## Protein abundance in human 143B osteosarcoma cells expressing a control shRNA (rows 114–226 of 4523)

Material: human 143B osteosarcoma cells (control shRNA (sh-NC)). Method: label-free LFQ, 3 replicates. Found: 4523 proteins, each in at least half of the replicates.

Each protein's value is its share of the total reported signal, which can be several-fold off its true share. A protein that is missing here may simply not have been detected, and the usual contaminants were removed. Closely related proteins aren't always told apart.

| rank | gene | share (%) |
| --- | --- | --- |
| 114 | RPS6 | 0.15 |
| 115 | FLNA | 0.14 |
| 116 | HNRNPC/HNRNPCL1 | 0.14 |
| 117 | H2BC13/H2BC9/H2BC15 | 0.14 |
| 118 | RPS19 | 0.14 |
| 119 | MT-CO2 | 0.14 |
| 120 | AHCY | 0.14 |
| 121 | DDX17 | 0.14 |
| 122 | TUFM | 0.14 |
| 123 | RPL23 | 0.14 |
| 124 | HSPA9 | 0.14 |
| 125 | RPL7 | 0.14 |
| 126 | H1-0 | 0.14 |
| 127 | GDI2 | 0.13 |
| 128 | PPIB | 0.13 |
| 129 | KRT18 | 0.13 |
| 130 | PSMA5 | 0.13 |
| 131 | RPL35A | 0.13 |
| 132 | TKFC | 0.13 |
| 133 | RPL13 | 0.13 |
| 134 | HNRNPA3 | 0.13 |
| 135 | RPS18 | 0.13 |
| 136 | RPL35 | 0.13 |
| 137 | C1QBP | 0.13 |
| 138 | RPS7 | 0.13 |
| 139 | SUMO2 | 0.13 |
| 140 | ATIC | 0.13 |
| 141 | UCHL1 | 0.13 |
| 142 | SKA3 | 0.13 |
| 143 | NME1 | 0.13 |
| 144 | RPL5 | 0.12 |
| 145 | S100A11 | 0.12 |
| 146 | CALM3/CALM2/CALM1 | 0.12 |
| 147 | TPT1 | 0.12 |
| 148 | SFN | 0.12 |
| 149 | NAA35 | 0.12 |
| 150 | SERBP1 | 0.12 |
| 151 | RPL27A | 0.12 |
| 152 | NACA | 0.12 |
| 153 | TXN | 0.12 |
| 154 | RTN4 | 0.12 |
| 155 | RPL34 | 0.12 |
| 156 | YBX1 | 0.12 |
| 157 | RPL21 | 0.11 |
| 158 | RPLP0/RPLP0P6 | 0.11 |
| 159 | MYL12A/MYL12B | 0.11 |
| 160 | RPL23A | 0.11 |
| 161 | TKT | 0.11 |
| 162 | TSN | 0.11 |
| 163 | SNRPD3 | 0.11 |
| 164 | CAP1 | 0.11 |
| 165 | PDIA3 | 0.11 |
| 166 | TAGLN2 | 0.11 |
| 167 | CLIC1 | 0.11 |
| 168 | RPL18 | 0.11 |
| 169 | RPS23 | 0.11 |
| 170 | RPL3 | 0.11 |
| 171 | SRP14 | 0.11 |
| 172 | RPL15 | 0.11 |
| 173 | MDH1 | 0.11 |
| 174 | HNRNPD | 0.11 |
| 175 | GLUD1/GLUD2 | 0.11 |
| 176 | ALYREF | 0.11 |
| 177 | RAB6A/RAB6B | 0.11 |
| 178 | TUBA1C | 0.1 |
| 179 | PTBP1 | 0.1 |
| 180 | AHNAK | 0.1 |
| 181 | CCDC9B | 0.1 |
| 182 | WDHD1 | 0.1 |
| 183 | RPL7A | 0.1 |
| 184 | NAP1L4 | 0.1 |
| 185 | CCT8 | 0.1 |
| 186 | PHB2 | 0.1 |
| 187 | RPS11 | 0.1 |
| 188 | RPL24 | 0.1 |
| 189 | ANXA6 | 0.1 |
| 190 | GPI | 0.1 |
| 191 | TPM4 | 0.1 |
| 192 | TUBB8 | 0.099 |
| 193 | GNG12 | 0.099 |
| 194 | EDC4 | 0.099 |
| 195 | PRDX3 | 0.098 |
| 196 | SRSF3 | 0.097 |
| 197 | RPS17 | 0.096 |
| 198 | CALR | 0.096 |
| 199 | TCP1 | 0.096 |
| 200 | GSTP1 | 0.094 |
| 201 | CCT5 | 0.094 |
| 202 | RPL10A | 0.094 |
| 203 | TMSB4X | 0.094 |
| 204 | PABPC1 | 0.093 |
| 205 | HMGB1/HMGB1P1 | 0.093 |
| 206 | CCT6A | 0.093 |
| 207 | UQCRC2 | 0.092 |
| 208 | HNRNPF | 0.092 |
| 209 | PAICS | 0.092 |
| 210 | ARHGDIA | 0.091 |
| 211 | DYNC1H1 | 0.091 |
| 212 | SFPQ | 0.091 |
| 213 | SRP9 | 0.09 |
| 214 | CSE1L | 0.09 |
| 215 | RPL30 | 0.09 |
| 216 | RNH1 | 0.089 |
| 217 | RPN1 | 0.089 |
| 218 | IPO5 | 0.088 |
| 219 | AHSA1 | 0.088 |
| 220 | PSMB4 | 0.088 |
| 221 | CCT2 | 0.088 |
| 222 | ILF3 | 0.087 |
| 223 | KPNB1 | 0.087 |
| 224 | PSMA1 | 0.087 |
| 225 | PSMD2 | 0.087 |
| 226 | EIF3K | 0.086 |